== Thiamin-monophosphate kinase (thiL) in Yersinia pestis ==

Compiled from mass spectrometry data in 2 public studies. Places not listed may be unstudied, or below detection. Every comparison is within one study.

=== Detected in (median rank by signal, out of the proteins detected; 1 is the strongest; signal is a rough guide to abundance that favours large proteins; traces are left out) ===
* cultured cells [no. 790 of 1600 (1 study)]

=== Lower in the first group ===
* hdfR deletion vs wild type, grown at 21 °C, in Yersinia pestis KIM10+ grown in LB broth at 21 °C to mid-exponential phase: 1.6-fold (n=5)
* hdfR deletion vs wild type, grown at 37 °C, in Yersinia pestis KIM10+ grown in LB broth at 37 °C to mid-exponential phase: 1.6-fold (n=5)